**Commd9, COMM domain-containing protein 9 in Mus musculus [Q8K2Q0]**

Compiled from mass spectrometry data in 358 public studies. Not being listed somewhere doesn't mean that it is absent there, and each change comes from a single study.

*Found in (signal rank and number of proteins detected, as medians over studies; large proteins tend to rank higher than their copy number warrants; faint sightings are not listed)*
* calvarial osteoblasts — #1100 of 4800 (1 study)
* Hoxb8-derived macrophages — #1200 of 5100 (2 studies, 1100 to 1400)
* alveolar macrophages — #1100 of 4000 (1 study)
* primary myoblasts — #1400 of 6000 (1 study)
* preosteoclasts — #1400 of 5600 (1 study)
* liver-recruited macrophages — #1300 of 4600 (1 study)
* back skin — #1300 of 3600 (1 study)
* intestine — #1900 of 7800 (2 studies, 650 to 3100)
* peritoneal macrophages — #1900 of 6800 (1 study)
* immortalized macrophages — #1400 of 3400 (2 studies, 1100 to 1700)
* intestinal epithelial cells — #2000 of 7300 (1 study)
* iKras PDAC cells — #1700 of 5100 (1 study)
* hippocampal neurons — #2100 of 7300 (2 studies, 1500 to 2600)
* microglia — #1900 of 6000 (9 studies, middle half 1400 to 2700)
* reprogrammed hepatocytes — #1500 of 3800 (1 study)
* neural progenitor cells — #2000 of 6300 (1 study)
* bone marrow-derived macrophages (Mus musculus with Mycobacterium avium) — #1200 of 2100 (1 study)
* bone marrow-derived macrophages — #1900 of 5600 (10 studies, middle half 1900 to 2500)
* B16-F10 cells — #2300 of 7400 (1 study)
* cortical cultures (Mus musculus with Human alphaherpesvirus 1) — #1700 of 4100 (1 study)
* blood progenitor cells — #2500 of 8300 (1 study)
* dentate gyrus — #1900 of 4700 (1 study)
* AML cells — #2100 of 5600 (1 study)
* liver sinusoidal endothelial cells — #2200 of 6500 (1 study)
* activated T cells — #1300 of 2300 (1 study)
* splenic red pulp macrophages — #2300 of 6400 (1 study)
* hepatoma cells — #2700 of 8600 (1 study)
* cortical cultures — #1900 of 4200 (1 study)
* macrophages — #2200 of 5500 (2 studies, 1800 to 2500)
* renal proximal tubule cells — #1300 of 2000 (1 study)
* pancreatic cancer organoids — #2100 of 5100 (1 study)
* IMG microglial cells — #2600 of 7700 (2 studies, 2200 to 3100)
* midbrain — #2100 of 5100 (1 study)
* skeletal muscle — #2600 of 7500 (2 studies, 1500 to 3700)
* distal colon — #2400 of 6000 (1 study)
* Hoxb8 progenitor cells — #2200 of 4800 (1 study)
* hepatocytes — #2500 of 5800 (2 studies, 1000 to 3900)
* gonadal white adipocytes — #2900 of 7600 (1 study)
* proximal colon — #2600 of 5900 (1 study)
* full-grown oocytes — #2200 of 4200 (1 study)
* spleen — #3000 of 7800 (8 studies, middle half 2400 to 3700)
* right atrium — #2500 of 5500 (1 study)
* kidney — #2600 of 5900 (17 studies, middle half 2300 to 3000)
* forearm bone — #2700 of 6400 (1 study)
* embryonic fibroblasts — #2700 of 6400 (17 studies, middle half 2100 to 3100)
* peritoneal mast cells — #2300 of 4700 (1 study)
* MutuDC cells — #2800 of 6400 (1 study)
* lung fibroblasts — #2900 of 7100 (1 study)
* spinal cord stem cell cultures — #3000 of 7700 (1 study)
* mast cells — #2800 of 6600 (1 study)
* naive CD4+ T cells — #2200 of 3800 (1 study)
* mini-oocytes — #2700 of 6000 (1 study)
* mammary tumor cells — #1800 of 2700 (1 study)
* primary neurons — #3400 of 9200 (1 study)
* LM3 cells — #2700 of 5800 (1 study)
* Ba/F3 cells — #2600 of 5300 (2 studies, 2000 to 3200)
* cortex — #2600 of 5400 (2 studies, 2500 to 2800)
* spleen T cells — #2100 of 3300 (1 study)
* glomeruli — #3500 of 9700 (1 study)
* NCU10K cells — #2200 of 3600 (1 study)
* nucleus accumbens — #2600 of 5400 (1 study)
* primary hepatocytes — #2500 of 4900 (2 studies, 1900 to 3200)
* B16 cells — #2700 of 5600 (1 study)
* BMA3.1A7 cells — #2700 of 5500 (1 study)
* colon (Mus musculus with Citrobacter rodentium) — #2500 of 4700 (1 study)
* brain endothelial cells — #2600 of 4900 (2 studies, 2100 to 3000)
* CLU177 cells — #2400 of 4100 (1 study)
* hypothalamus — #2900 of 6300 (5 studies, 1800 to 3700)
* colon — #3300 of 8200 (4 studies, 3100 to 4200)
* cortical neurons — #2900 of 6000 (5 studies, 1500 to 3700)
* Hepa 1-6 cells — #2900 of 6100 (2 studies, 1900 to 3900)
* hippocampal CA pyramidal cell layer — #2300 of 3800 (1 study)
* Hoxb8-derived neutrophils — #2300 of 3900 (1 study)
* embryo — #2800 of 5700 (1 study)
* stomach — #3300 of 7700 (3 studies, 2200 to 4100)
* gonadal adipose tissue — #3000 of 6400 (1 study)
* dentate gyrus granule cell layer — #2300 of 3700 (1 study)
* immortalized bone marrow-derived macrophages — #2500 of 4400 (5 studies, 1900 to 3000)
* skin fibroblasts — #2800 of 5400 (1 study)
* ileum — #3000 of 6100 (1 study)
* left atrium — #2800 of 5500 (1 study)
* fibroblasts — #3100 of 6400 (2 studies, 2200 to 3900)
* cytotoxic T cells — #3100 of 6600 (3 studies, 1600 to 4500)
* bEnd.3 cells — #2800 of 5300 (2 studies, 2200 to 3400)
* cortico-hippocampal neurons — #2400 of 3800 (1 study)
* heart left ventricle — #2500 of 4200 (1 study)
* right ventricle — #2700 of 4900 (3 studies, 2700 to 2900)
* pluripotent stem cells — #3300 of 7000 (1 study)
* C2C12 cells — #3000 of 6100 (2 studies, 2200 to 3800)
* olfactory bulb — #2300 of 3600 (3 studies, 1800 to 3100)
* peritoneal exudate cells — #2700 of 4700 (1 study)
* cardiac outflow tract — #3100 of 6200 (1 study)
* glomerulus — #3100 of 6300 (3 studies, 1300 to 3200)
* lung neutrophils — #2500 of 4200 (1 study)
* bone marrow monocytes — #2500 of 4100 (1 study)
* corpus callosum — #2800 of 5100 (2 studies, 2200 to 3400)
* C2C12 myotubes — #2900 of 5300 (2 studies, 1600 to 4200)
* neocortex — #2900 of 5100 (1 study)
* activated B cells — #3500 of 7800 (2 studies, 3100 to 3900)
* large intestine — #3400 of 7300 (1 study)
* MIN6 cells — #3600 of 8300 (1 study)
* frontal cortex — #2900 of 5400 (2 studies, 2700 to 3200)
* head — #3100 of 5800 (1 study)
* CD4+ T cells — #3400 of 7100 (7 studies, 2500 to 5000)
* quadriceps muscle — #2700 of 4700 (2 studies, 2100 to 3400)
* embryonic stem cells — #3100 of 5900 (12 studies, middle half 2300 to 3900)
* heart — #2800 of 4900 (9 studies, middle half 2600 to 2900)
* hippocampus — #3000 of 5500 (15 studies, middle half 2500 to 3500)
* Neuro-2a cells — #3400 of 7200 (2 studies, 3300 to 3600)
* femur — #3200 of 6200 (1 study)
* GT1-7 cells — #2500 of 3700 (1 study)
* lung — #3300 of 6300 (11 studies, middle half 2700 to 3600)
* striatum — #3100 of 5400 (6 studies, 2500 to 4100)
* ovary — #3500 of 6900 (2 studies, 3200 to 3800)
* BV-2 cells — #3300 of 6200 (3 studies, 2400 to 4100)
* astrocytes — #3500 of 6800 (2 studies, 2700 to 4200)
* N9 microglia — #3300 of 6300 (1 study)
* left ventricle — #2900 of 4900 (4 studies, 2800 to 3700)
* podocytes — #3600 of 7400 (1 study)
* lung tumor — #3100 of 5500 (1 study)
* subcutaneous white adipose tissue — #3300 of 6100 (3 studies, 2800 to 4400)
* liver — #3200 of 5600 (46 studies, middle half 2100 to 3600)
* somites — #3700 of 7500 (1 study)
* anterior presomitic mesoderm — #3700 of 7500 (1 study)
* neuroblastoma tumor — #3900 of 8200 (2 studies, 3500 to 4200)
* ML-1 cells — #3600 of 7000 (1 study)
* pelvis — #3300 of 6100 (1 study)
* thymus — #3800 of 7900 (2 studies, 3300 to 4300)
* small cell lung cancer cells — #3300 of 5700 (1 study)
* pancreatic epithelial cells — #3200 of 5400 (1 study)
* testis — #3800 of 7800 (4 studies, 2700 to 5100)
* pancreatic islets — #3400 of 5900 (3 studies, 2200 to 3600)
* RAW264.7 cells — #3100 of 5100 (4 studies, 900 to 3800)
* epididymal white adipose tissue — #3600 of 6700 (2 studies, 3100 to 4100)
* pancreatic cancer cells — #3700 of 7100 (1 study)
* cecum — #2900 of 4200 (1 study)
* bone marrow inflammatory monocytes — #3600 of 6700 (1 study)
* aorta — #3000 of 4600 (2 studies, 2700 to 3300)
* lymph node T cells — #3700 of 7000 (1 study)
* spermatocytes — #3700 of 7000 (1 study)
* brain — #3600 of 6300 (22 studies, middle half 2700 to 4100)
* gastruloids — #3000 of 4400 (1 study)
* embryo head — #3900 of 7400 (1 study)
* spermatogonia — #3800 of 7300 (1 study)
* kidney tubules — #3700 of 6600 (1 study)
* pericytes — #3200 of 5000 (1 study)
* LLC cells — #3400 of 5500 (1 study)
* cerebral cortex — #3800 of 6700 (6 studies, 1500 to 4500)
* AML12 cells — #3500 of 5800 (2 studies, 2400 to 4600)
* posterior presomitic mesoderm — #4000 of 7400 (1 study)
* hematopoietic progenitor cells — #3800 of 6600 (1 study)
* cortical neurons (Mus musculus with West Nile virus) — #3200 of 4800 (1 study)
* γδT17 cells — #3600 of 6100 (1 study)
* retina — #3900 of 6800 (2 studies, 3600 to 4100)
* pancreas — #4000 of 7400 (2 studies, 3700 to 4400)
* adipose tissue — #3800 of 6500 (1 study)
* CD8+ T cells — #3900 of 6800 (7 studies, 3100 to 4600)
* cerebellum — #3900 of 6900 (3 studies, 3200 to 4600)
* thalamus — #4500 of 8800 (1 study)
* prefrontal cortex — #3800 of 6300 (2 studies, 3400 to 4300)
* NIH-3T3 cells — #4000 of 6800 (3 studies, 3400 to 4300)
* forebrain — #4300 of 7600 (1 study)
* brown adipose tissue — #3800 of 6000 (4 studies, 2000 to 5000)
* small intestine — #4100 of 6900 (1 study)
* visceral adipose tissue — #4700 of 8700 (1 study)
* sciatic nerve — #4100 of 6700 (4 studies, 2800 to 5000)
* B cells — #4200 of 6800 (2 studies, 3900 to 4400)
* colon epithelial cells — #4200 of 6800 (3 studies, 2100 to 4700)
* T cells — #4400 of 7400 (1 study)
* cortical astrocytes — #4100 of 6500 (1 study)
* lung adenocarcinoma cells — #3900 of 5500 (1 study)
* dorsal root ganglion — #4900 of 8800 (2 studies, 4800 to 5000)
* spinal cord macrophages — #4800 of 8400 (1 study)
* subcutaneous adipose tissue — #4900 of 8700 (1 study)
* Th2 cells — #4500 of 7200 (2 studies, 4500 to 4600)
* NSC-34 cells — #4300 of 6300 (1 study)
* cultured microglia — #4700 of 7000 (1 study)
* kidney glomerulus — #5900 of 8800 (1 study)

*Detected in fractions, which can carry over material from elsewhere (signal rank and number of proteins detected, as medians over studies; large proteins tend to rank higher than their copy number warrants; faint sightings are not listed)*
* kidney, nuclear extract — #990 of 7200 (1 study)
* bone marrow, membranes — #1800 of 8500 (1 study)
* cortical neuron neurites, neurites — #1400 of 4500 (1 study)
* liver, nuclear extract — #1700 of 6500 (1 study)
* lung, nuclear extract — #2200 of 7400 (1 study)

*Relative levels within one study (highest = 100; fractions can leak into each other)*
* BV-2 cells 100, microglia 69, cultured microglia 15
* kidney 100, subcutaneous white adipose tissue 77, gonadal adipose tissue 66, lung 61, down to bone marrow 32
* fractions of neural stem cells: cytosol 100, whole 62, nucleus 22

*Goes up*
* 8 weeks high-fat diet vs 8 weeks regular chow, in epididymal visceral white adipose tissue of mice: 1.7-fold (n=5)
* 4 weeks high-fat diet then 4 weeks chow vs 8 weeks regular chow, in epididymal visceral white adipose tissue of mice: 1.6-fold (n=5)
* 48 h vs 0 h, in mouse embryonic stem cell-derived gastruloids: 1.7-fold (n=3)
* 72 h vs 0 h, in mouse embryonic stem cell-derived gastruloids: 1.7-fold (n=3)
* 96 h vs 0 h, in mouse embryonic stem cell-derived gastruloids: 1.8-fold (n=3)
* 120 h vs 0 h, in mouse embryonic stem cell-derived gastruloids: 1.5-fold (n=3)
* medium from Atg7 knockout adipocytes vs medium from wild type adipocytes, both on high-fat diet, in medium conditioned for 24 h by gonadal white adipose tissue adipocytes from high-fat-diet-fed mice: 1.8-fold (n=4)
* heterozygous Chchd10 mutant knock-in vs wild type, in heart tissue of mice: 1.7-fold (n=4)
* IL-4 vs untreated, in cultured primary mouse mast cells: 1.5-fold (n=4)
* IgE and IL-4 vs untreated, in cultured primary mouse mast cells: 1.6-fold (n=4)
* Ndufs4 knockout vs non-targeting control, in allograft tumors of mouse melanoma cells grown in C57BL/6 mice: 1.3-fold (n=4)
* human aromatase overexpression (AROM+) vs wild type, in testis of 11-month-old male mice: 2.4-fold (n=3)

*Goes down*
* LPS + IL-4 stimulation vs naive, in primary B cells from mouse lymph nodes, activated in culture: 6.7-fold (n=3)
* LPS and IL-4 (24 h) vs naive, in CD19+ B cells sorted from lymph nodes of adult C57BL/6 mice: 2.6-fold (n=3)
* wild-type C. rodentium-attached cells (6 dpi) vs uninfected, in EpCAM+ colonic epithelial cells sorted from distal colon of C57BL/6 mice: 1.7-fold (n=3)
* CRM12 C. rodentium-attached cells (6 dpi) vs uninfected, in EpCAM+ colonic epithelial cells sorted from distal colon of C57BL/6 mice: 1.8-fold (n=3)
* C. rodentium-attached vs non-attached cells, CRM12 infection at 6 dpi, in EpCAM+ colonic epithelial cells sorted from distal colon of C57BL/6 mice: 1.4-fold (n=3)
* serum/LIF steady state vs 2iL ground state, in mouse E14Tg2a embryonic stem cells: 1.7-fold (n=3)
* cycloheximide vs control, in mouse NIH/3T3 fibroblasts: 1.7-fold (n=4)
* 24 h 2D culture of primary hepatocytes vs whole liver, in primary hepatocytes isolated from liver of adult male C57BL/6NTac mice and 2D-cultured vs liver of adult male C57BL/6NTac mice: 2.4-fold (n=8)

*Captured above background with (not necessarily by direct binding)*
* 10 µM sterculic acid vs vehicle, no LPS, in streptavidin pull-downs of biotin-tetrazine clicked proteins from mouse DC2.4 dendritic cells: 2.5-fold (n=3)
* 10 µM sterculic acid vs vehicle, both after 100 ng/mL LPS for 24 h, in streptavidin pull-downs of biotin-tetrazine clicked proteins from mouse DC2.4 dendritic cells: 3.1-fold (n=3)
* LysoTag lysosome IP vs mock IP, VPS35 D620N, in anti-HA pull-downs from immortalized mouse embryonic fibroblasts: quantified only in D620N lysosome IP (n=6)

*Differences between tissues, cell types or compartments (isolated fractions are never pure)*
* RFP-positive vs reporter-negative cells, in FACS-sorted cells from mouse embryonic stem cell-derived gastruloids: 1.5-fold higher (n=3)
* kidney vs liver, ZT4, in Mus musculus nuclear extract: 2.2-fold higher (n=3)
* lung vs liver, ZT7, in Mus musculus nuclear extract: 1.7-fold lower (n=3)
* nucleus vs whole cell input, in mouse neural stem cells: 2.8-fold lower (n=4)
* nucleus vs cytosol, in mouse neural stem cells: 4.4-fold lower (n=4)